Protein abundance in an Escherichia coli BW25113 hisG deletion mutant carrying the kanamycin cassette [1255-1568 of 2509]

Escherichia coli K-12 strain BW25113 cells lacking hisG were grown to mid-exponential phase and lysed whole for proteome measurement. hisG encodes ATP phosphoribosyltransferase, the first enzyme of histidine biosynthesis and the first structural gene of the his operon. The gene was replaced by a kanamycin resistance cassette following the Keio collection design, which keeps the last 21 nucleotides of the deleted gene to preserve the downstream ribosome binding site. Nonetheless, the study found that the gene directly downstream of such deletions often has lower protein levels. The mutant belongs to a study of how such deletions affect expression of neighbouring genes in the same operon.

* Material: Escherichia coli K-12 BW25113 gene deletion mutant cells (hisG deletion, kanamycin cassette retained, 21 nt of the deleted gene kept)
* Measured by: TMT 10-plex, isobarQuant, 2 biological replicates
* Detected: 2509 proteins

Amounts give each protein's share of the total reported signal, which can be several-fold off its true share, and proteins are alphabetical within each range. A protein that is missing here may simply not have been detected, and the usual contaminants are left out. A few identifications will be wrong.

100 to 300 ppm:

| Symbol | Protein id | Name |
| --- | --- | --- |
| ahr | P27250 | Aldehyde reductase Ahr |
| ampH | P0AD70 | D-alanyl-D-alanine-carboxypeptidase/endopeptidase AmpH |
| anmK | P77570 | Anhydro-N-acetylmuramic acid kinase |
| ansA | P0A962 | L-asparaginase 1 |
| apaH | P05637 | Bis(5'-nucleosyl)-tetraphosphatase [symmetrical] |
| atpE | P68699 | ATP synthase subunit c |
| bcsG | P37659 | Cellulose biosynthesis protein BcsG |
| bfr | P0ABD3 | Bacterioferritin |
| crl | P24251 | Sigma factor-binding protein Crl |
| cueO | P36649 | Multicopper oxidase CueO |
| cutC | P67826 | PF03932 family protein CutC |
| cyaA | P00936 | Adenylate cyclase |
| dcm | P0AED9 | DNA-cytosine methyltransferase |
| dcuB | P0ABN9 | Anaerobic C4-dicarboxylate transporter DcuB |
| degS | P0AEE3 | Serine endoprotease DegS |
| digH | P64426 | Glycosyl hydrolase DigH |
| epmA | P0A8N7 | Elongation factor P--(R)-beta-lysine ligase |
| epmB | P39280 | L-lysine 2,3-aminomutase |
| eutC | P19636 | Ethanolamine ammonia-lyase small subunit |
| exbD | P0ABV2 | Biopolymer transport protein ExbD |
| fadI | P76503 | 3-ketoacyl-CoA thiolase FadI |
| fdnI | P0AEK7 | Formate dehydrogenase, nitrate-inducible, cytochrome b556(Fdn) subunit |
| fdx | P0A9R4 | 2Fe-2S ferredoxin |
| fis | P0A6R3 | DNA-binding protein Fis |
| fkpB | P0AEM0 | FKBP-type 16 kDa peptidyl-prolyl cis-trans isomerase |
| flu | P39180 | Antigen 43 |
| frlR | P45544 | Probable fructoselysine utilization operon transcriptional repressor |
| garL | P23522 | 5-keto-4-deoxy-D-glucarate aldolase |
| glsA2 | P0A6W0 | Glutaminase 2 |
| gltL | P0AAG3 | Glutamate/aspartate import ATP-binding protein GltL |
| hemA | P0A6X1 | Glutamyl-tRNA reductase |
| hemF | P36553 | Oxygen-dependent coproporphyrinogen-III oxidase |
| ibpB | P0C058 | Small heat shock protein IbpB |
| ilvA | P04968 | L-threonine dehydratase biosynthetic IlvA |
| intA | P32053 | Prophage integrase IntA |
| mak | P23917 | Fructokinase |
| mdtA | P76397 | Multidrug resistance protein MdtA |
| menE | P37353 | 2-succinylbenzoate--CoA ligase |
| mutL | P23367 | DNA mismatch repair protein MutL |
| mutM | P05523 | Formamidopyrimidine-DNA glycosylase |
| narX | P0AFA2 | Nitrate/nitrite sensor protein NarX |
| nsrR | P0AF63 | HTH-type transcriptional repressor NsrR |
| nupC | P0AFF2 | Nucleoside permease NupC |
| osmE | P0ADB1 | Osmotically-inducible putative lipoprotein OsmE |
| panE | P0A9J4 | 2-dehydropantoate 2-reductase |
| pbpG | P0AFI5 | D-alanyl-D-alanine endopeptidase |
| purM | P08178 | Phosphoribosylformylglycinamidine cyclo-ligase |
| qmcA | P0AA53 | Protein QmcA |
| ratB | P52119 | UPF0125 protein RatB |
| recC | P07648 | RecBCD enzyme subunit RecC |
| rfbC | P37745 | dTDP-4-dehydrorhamnose 3,5-epimerase |
| rnd | P09155 | Ribonuclease D |
| rnhB | P10442 | Ribonuclease HII |
| rnlA | P52129 | mRNA endoribonuclease toxin LS |
| rnpA | P0A7Y8 | Ribonuclease P protein component |
| ruvA | P0A809 | Holliday junction branch migration complex subunit RuvA |
| sapD | P0AAH4 | Putrescine export system ATP-binding protein SapD |
| smrB | P0A8B2 | Ribosome rescue factor SmrB |
| spy | P77754 | Periplasmic chaperone Spy |
| srlA | P56579 | PTS system glucitol/sorbitol-specific EIIC component |
| tamA | P0ADE4 | Translocation and assembly module subunit TamA |
| tcyN | P37774 | L-cystine transport system ATP-binding protein TcyN |
| tmk | P0A720 | Thymidylate kinase |
| trmH | P0AGJ2 | tRNA (guanosine(18)-2'-O)-methyltransferase |
| truC | P0AA41 | tRNA pseudouridine synthase C |
| ubiB | P0A6A0 | Probable protein kinase UbiB |
| ubiF | P75728 | 3-demethoxyubiquinol 3-hydroxylase |
| ubiI | P25535 | 2-octaprenylphenol hydroxylase |
| waaA | P0AC75 | 3-deoxy-D-manno-octulosonic acid transferase |
| waaF | P37692 | Lipopolysaccharide heptosyltransferase 2 |
| wbbL | P36667 | Rhamnosyltransferase WbbL |
| yaeQ | P0AA97 | Uncharacterized protein YaeQ |
| yagE | P75682 | Putative 2-dehydro-3-deoxy-D-gluconate aldolase YagE |
| yajO | P77735 | 1-deoxyxylulose-5-phosphate synthase YajO |
| ybbO | P0AFP4 | Uncharacterized oxidoreductase YbbO |
| ybiB | P30177 | Uncharacterized protein YbiB |
| ybjL | P60869 | Putative transport protein YbjL |
| ybjS | P75821 | Uncharacterized protein YbjS |
| yceD | P0AB28 | Large ribosomal RNA subunit accumulation protein YceD |
| ydjY | P76220 | Uncharacterized protein YdjY |
| yecA | P0AD05 | Uncharacterized protein YecA |
| yecD | P0ADI7 | Isochorismatase family protein YecD |
| yedE | P31064 | Probable transporter YedE |
| yegU | P76418 | Uncharacterized protein YegU |
| yfeY | P76537 | Uncharacterized protein YfeY |
| yhfA | P0ADX1 | Protein YhfA |
| yicH | P31433 | AsmA family protein YicH |
| yidE | P60872 | Putative transport protein YidE |
| yigL | P27848 | Pyridoxal phosphate phosphatase YigL |
| yiiM | P32157 | Protein YiiM |
| yjbJ | P68206 | UPF0337 protein YjbJ |
| ypfJ | P64429 | Uncharacterized protein YpfJ |
| zur | P0AC51 | Zinc uptake regulation protein |

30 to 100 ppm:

| Symbol | Accession | Protein name |
| --- | --- | --- |
| ade | P31441 | Adenine deaminase |
| aldB | P37685 | Aldehyde dehydrogenase B |
| argE | P23908 | Acetylornithine deacetylase |
| aroF | P00888 | Phospho-2-dehydro-3-deoxyheptonate aldolase, Tyr-sensitive |
| artJ | P30860 | ABC transporter arginine-binding protein 1 |
| ascG | P24242 | HTH-type transcriptional regulator AscG |
| barA | P0AEC5 | Signal transduction histidine-protein kinase BarA |
| bisC | P20099 | Biotin sulfoxide reductase |
| btuE | P06610 | Thioredoxin/glutathione peroxidase BtuE |
| carA | P0A6F1 | Carbamoyl phosphate synthase small chain |
| cca | P06961 | Multifunctional CCA protein |
| ccmE | P69490 | Cytochrome c-type biogenesis protein CcmE |
| ccp | P37197 | Cytochrome c peroxidase Ccp |
| cdaR | P37047 | Carbohydrate diacid regulator |
| cheA | P07363 | Chemotaxis protein CheA |
| cnoX | P77395 | Chaperedoxin |
| cohE | P75974 | Prophage repressor CohE |
| copA | Q59385 | Copper-exporting P-type ATPase |
| cpdA | P0AEW4 | 3',5'-cyclic adenosine monophosphate phosphodiesterase CpdA |
| cpxA | P0AE82 | Sensor histidine kinase CpxA |
| csrD | P13518 | RNase E specificity factor CsrD |
| curA | P76113 | NADPH-dependent curcumin reductase |
| cysJ | P38038 | Sulfite reductase [NADPH] flavoprotein alpha-component |
| cysM | P16703 | Cysteine synthase B |
| cysN | P23845 | Sulfate adenylyltransferase subunit 1 |
| cysP | P16700 | Thiosulfate-binding protein |
| dam | P0AEE8 | DNA adenine methylase |
| dapF | P0A6K1 | Diaminopimelate epimerase |
| dauA | P0AFR2 | C4-dicarboxylic acid transporter DauA |
| dbpA | P21693 | ATP-dependent RNA helicase DbpA |
| dedD | P09549 | Cell division protein DedD |
| deoR | P0ACK5 | Deoxyribose operon repressor |
| dgcP | P76245 | Diguanylate cyclase DgcP |
| dgcQ | P76330 | Probable diguanylate cyclase DgcQ |
| dppD | P0AAG0 | Dipeptide transport ATP-binding protein DppD |
| entB | P0ADI4 | Enterobactin synthase component B |
| entE | P10378 | Enterobactin synthase component E |
| entF | P11454 | Enterobactin synthase component F |
| envZ | P0AEJ4 | Sensor histidine kinase EnvZ |
| eptB | P37661 | Kdo(2)-lipid A phosphoethanolamine 7''-transferase |
| etk | P38134 | Tyrosine-protein kinase etk |
| fadE | Q47146 | Acyl-coenzyme A dehydrogenase |
| fadR | P0A8V6 | Fatty acid metabolism regulator protein |
| fdhD | P32177 | Sulfur carrier protein FdhD |
| fdhF | P07658 | Formate dehydrogenase H |
| feoA | P0AEL3 | Fe(2+) transport protein A |
| fhuD | P07822 | Iron(3+)-hydroxamate-binding protein FhuD |
| fimD | P30130 | Outer membrane usher protein FimD |
| fpr | P28861 | Flavodoxin/ferredoxin--NADP reductase |
| frmB | P51025 | S-formylglutathione hydrolase FrmB |
| fucK | P11553 | L-fuculokinase |
| gadA | P69908 | Glutamate decarboxylase alpha |
| galP | P0AEP1 | Galactose-proton symporter |
| gcvA | P0A9F6 | Glycine cleavage system transcriptional activator |
| glnL | P0AFB5 | Sensory histidine kinase/phosphatase NtrB |
| gloC | P75849 | Hydroxyacylglutathione hydrolase GloC |
| glpR | P0ACL0 | Glycerol-3-phosphate regulon repressor |
| gmhB | P63228 | D-glycero-beta-D-manno-heptose-1,7-bisphosphate 7-phosphatase |
| grxA | P68688 | Glutaredoxin 1 |
| gstB | P0ACA7 | Glutathione S-transferase GstB |
| hchA | P31658 | Protein/nucleic acid deglycase 1 |
| hda | P69931 | DnaA regulatory inactivator Hda |
| hdfR | P0A8R9 | HTH-type transcriptional regulator HdfR |
| hemG | P0ACB4 | Protoporphyrinogen IX dehydrogenase [quinone] |
| hflD | P25746 | High frequency lysogenization protein HflD |
| hisD | P06988 | Histidinol dehydrogenase |
| holE | P0ABS8 | DNA polymerase III subunit theta |
| hslJ | P52644 | Heat shock protein HslJ |
| hslR | P0ACG8 | Heat shock protein 15 |
| hslV | P0A7B8 | ATP-dependent protease subunit HslV |
| iap | P10423 | Alkaline phosphatase isozyme conversion protein |
| ibaG | P0A9W6 | Acid stress protein IbaG |
| idnO | P0A9P9 | 5-keto-D-gluconate 5-reductase |
| insL1 | P0CF91 | Putative transposase InsL for insertion sequence element IS186A |
| intF | P71298 | Prophage integrase IntF |
| intS | P37326 | Prophage integrase IntS |
| ispE | P62615 | 4-diphosphocytidyl-2-C-methyl-D-erythritol kinase |
| kch | P31069 | Voltage-gated potassium channel Kch |
| kdsC | P0ABZ4 | 3-deoxy-D-manno-octulosonate 8-phosphate phosphatase KdsC |
| kduD | P37769 | 2-dehydro-3-deoxy-D-gluconate 5-dehydrogenase |
| ldcA | P76008 | Murein tetrapeptide carboxypeptidase |
| leuA | P09151 | 2-isopropylmalate synthase |
| lipB | P60720 | Octanoyltransferase |
| lldP | P33231 | L-lactate permease |
| lldR | P0ACL7 | Putative L-lactate dehydrogenase operon regulatory protein |
| lnt | P23930 | Apolipoprotein N-acyltransferase |
| lptC | P0ADV9 | Lipopolysaccharide export system protein LptC |
| lptF | P0AF98 | Lipopolysaccharide export system permease protein LptF |
| macA | P75830 | Macrolide export protein MacA |
| mazG | P0AEY3 | Nucleoside triphosphate pyrophosphohydrolase |
| menA | P32166 | 1,4-dihydroxy-2-naphthoate octaprenyltransferase |
| metC | P06721 | Cystathionine beta-lyase MetC |
| metE | P25665 | 5-methyltetrahydropteroyltriglutamate--homocysteine methyltransferase |
| metJ | P0A8U6 | Met repressor |
| mhpR | P77569 | DNA-binding transcriptional activator MhpR |
| miaA | P16384 | tRNA dimethylallyltransferase |
| mioC | P03817 | Protein MioC |
| mltC | P0C066 | Membrane-bound lytic murein transglycosylase C |
| mntR | P0A9F1 | Transcriptional regulator MntR |
| moaA | P30745 | GTP 3',8-cyclase |
| moaE | P30749 | Molybdopterin synthase catalytic subunit |
| moeB | P12282 | Molybdopterin-synthase adenylyltransferase |
| mtfA | P76346 | Mlc titration factor A |
| narI | P11350 | Respiratory nitrate reductase 1 gamma chain |
| narJ | P0AF26 | Nitrate reductase molybdenum cofactor assembly chaperone NarJ |
| narZ | P19319 | Respiratory nitrate reductase 2 alpha chain |
| nfrA | P31600 | Bacteriophage adsorption protein A |
| nirD | P0A9I8 | Nitrite reductase (NADH) small subunit |
| nth | P0AB83 | Endonuclease III |
| nudC | P32664 | NAD-capped RNA hydrolase NudC |
| nudE | P45799 | ADP compounds hydrolase NudE |
| nudK | P37128 | GDP-mannose pyrophosphatase |
| nuoK | P0AFE4 | NADH-quinone oxidoreductase subunit K |
| nuoL | P33607 | NADH-quinone oxidoreductase subunit L |
| nuoM | P0AFE8 | NADH-quinone oxidoreductase subunit M |
| nuoN | P0AFF0 | NADH-quinone oxidoreductase subunit N |
| ompW | P0A915 | Outer membrane protein W |
| otsA | P31677 | Trehalose-6-phosphate synthase |
| pdeK | P37649 | Probable cyclic di-GMP phosphodiesterase PdeK |
| pdhR | P0ACL9 | Pyruvate dehydrogenase complex repressor |
| pdxK | P40191 | Pyridoxine/pyridoxal/pyridoxamine kinase |
| pepE | P0A7C6 | Peptidase E |
| pliG | P76002 | Inhibitor of g-type lysozyme |
| plsC | P26647 | 1-acyl-sn-glycerol-3-phosphate acyltransferase |
| pncA | P21369 | Nicotinamidase |
| potB | P0AFK4 | Spermidine/putrescine transport system permease protein PotB |
| ppiC | P0A9L5 | Peptidyl-prolyl cis-trans isomerase C |
| ppnP | P0C037 | Pyrimidine/purine nucleoside phosphorylase |
| ppsR | P0A8A4 | Phosphoenolpyruvate synthase regulatory protein |
| proP | P0C0L7 | Proline/betaine transporter |
| purN | P08179 | Phosphoribosylglycinamide formyltransferase |
| purT | P33221 | Formate-dependent phosphoribosylglycinamide formyltransferase |
| pxpC | P75745 | 5-oxoprolinase subunit C |
| radD | P33919 | Putative DNA repair helicase RadD |
| rbn | P0A8V0 | Ribonuclease BN |
| recB | P08394 | RecBCD enzyme subunit RecB |
| recF | P0A7H0 | DNA replication and repair protein RecF |
| recG | P24230 | ATP-dependent DNA helicase RecG |
| recJ | P21893 | Single-stranded-DNA-specific exonuclease RecJ |
| rlmA | P36999 | 23S rRNA (guanine(745)-N(1))-methyltransferase |
| rlmH | P0A8I8 | Ribosomal RNA large subunit methyltransferase H |
| rluE | P75966 | Ribosomal large subunit pseudouridine synthase E |
| rmuC | P0AG71 | DNA recombination protein RmuC |
| rnt | P30014 | Ribonuclease T |
| rpoE | P0AGB6 | ECF RNA polymerase sigma-E factor |
| rpoS | P13445 | RNA polymerase sigma factor RpoS |
| rppH | P0A776 | RNA pyrophosphohydrolase |
| rsmF | P76273 | Ribosomal RNA small subunit methyltransferase F |
| rsmI | P67087 | Ribosomal RNA small subunit methyltransferase I |
| rsmJ | P68567 | Ribosomal RNA small subunit methyltransferase J |
| rssA | P0AFR0 | NTE family protein RssA |
| sad | P76149 | Succinate semialdehyde dehydrogenase [NAD(P)+] Sad |
| sdhE | P64559 | FAD assembly factor SdhE |
| sdiA | P07026 | Regulatory protein SdiA |
| secF | P0AG93 | Protein translocase subunit SecF |
| selO | P77649 | Protein nucleotidyltransferase SelO |
| selU | P33667 | tRNA 2-selenouridine synthase |
| slmA | P0C093 | Nucleoid occlusion factor SlmA |
| slp | P37194 | Outer membrane protein Slp |
| slyA | P0A8W2 | Transcriptional regulator SlyA |
| srkA | P0C0K3 | Stress response kinase A |
| sspB | P0AFZ3 | Stringent starvation protein B |
| syd | P0A8U0 | Protein Syd |
| tdcC | P0AAD8 | Threonine/serine transporter TdcC |
| tilS | P52097 | tRNA(Ile)-lysidine synthase |
| trmO | P28634 | tRNA (adenine(37)-N6)-methyltransferase |
| tsaB | P76256 | tRNA threonylcarbamoyladenosine biosynthesis protein TsaB |
| tsr | P02942 | Methyl-accepting chemotaxis protein I |
| tus | P16525 | DNA replication terminus site-binding protein |
| ubiJ | P0ADP7 | Ubiquinone biosynthesis accessory factor UbiJ |
| uidR | P0ACT6 | HTH-type transcriptional regulator UidR |
| ulaD | P39304 | 3-keto-L-gulonate-6-phosphate decarboxylase UlaD |
| uxuR | P39161 | Uxu operon transcriptional regulator |
| waaP | P25741 | Lipopolysaccharide core heptose(I) kinase WaaP |
| waaZ | P27241 | Probable 3-deoxy-manno-octulosonic acid transferase |
| wecA | P0AC78 | Undecaprenyl-phosphate alpha-N-acetylglucosaminyl 1-phosphate transferase |
| xylF | P37387 | D-xylose-binding periplasmic protein |
| yafC | P30864 | Uncharacterized HTH-type transcriptional regulator YafC |
| yafK | P0AA99 | Putative L,D-transpeptidase YafK |
| yahJ | P77554 | Uncharacterized protein YahJ |
| ybaK | P0AAR3 | Cys-tRNA(Pro)/Cys-tRNA(Cys) deacylase YbaK |
| ybeD | P0A8J4 | UPF0250 protein YbeD |
| ybhK | P75767 | Putative gluconeogenesis factor |
| ybiU | P75791 | Uncharacterized protein YbiU |
| ybjQ | P0A8C1 | UPF0145 protein YbjQ |
| ycbJ | P0AB03 | Uncharacterized protein YcbJ |
| ycdY | P75915 | Chaperone protein YcdY |
| yceB | P0AB26 | Uncharacterized lipoprotein YceB |
| yceM | P75931 | Putative oxidoreductase YceM |
| ycjG | P51981 | L-Ala-D/L-Glu epimerase |
| ycjX | P76046 | Ras-like GTPase YcjX |
| ydcS | P76108 | Bifunctional polyhydroxybutyrate synthase / ABC transporter periplasmic binding protein |
| ydgJ | P77376 | Uncharacterized oxidoreductase YdgJ |
| ydhJ | P76185 | Uncharacterized protein YdhJ |
| ydhV | P76192 | Uncharacterized oxidoreductase YdhV |
| yeaY | P0AA91 | Uncharacterized lipoprotein YeaY |
| yebO | P64499 | Uncharacterized protein YebO |
| yegP | P76402 | UPF0339 protein YegP |
| yehZ | P33362 | Glycine betaine-binding protein YehZ |
| yejF | P33916 | Uncharacterized ABC transporter ATP-binding protein YejF |
| yejM | P0AD27 | Inner membrane protein YejM |
| yfcD | P65556 | Uncharacterized Nudix hydrolase YfcD |
| yfiH | P33644 | Purine nucleoside phosphorylase YfiH |
| ygaM | P0ADQ7 | Uncharacterized protein YgaM |
| ygeR | Q46798 | Uncharacterized lipoprotein YgeR |
| yheV | P0ADW8 | Uncharacterized protein YheV |
| yhfZ | P45552 | Uncharacterized protein YhfZ |
| yibF | P0ACA1 | Uncharacterized GST-like protein YibF |
| yigB | P0ADP0 | 5-amino-6-(5-phospho-D-ribitylamino)uracil phosphatase YigB |
| yihL | P0ACM9 | Uncharacterized HTH-type transcriptional regulator YihL |
| yihM | P32134 | Uncharacterized protein YihM |
| yjaG | P32680 | Uncharacterized protein YjaG |
| yjdC | P0ACU7 | HTH-type transcriptional regulator YjdC |
| yjjU | P39407 | Uncharacterized protein YjjU |
| yniA | P77739 | Probable ketoamine kinase YniA |
| ypdB | P0AE39 | Transcriptional regulatory protein YpdB |
| ypfH | P76561 | Esterase YpfH |
| yqcA | P65367 | Flavodoxin YqcA |
| yqjH | Q46871 | NADPH-dependent ferric-chelate reductase |
| yrfG | P64636 | GMP/IMP nucleotidase YrfG |
| zipA | P77173 | Cell division protein ZipA |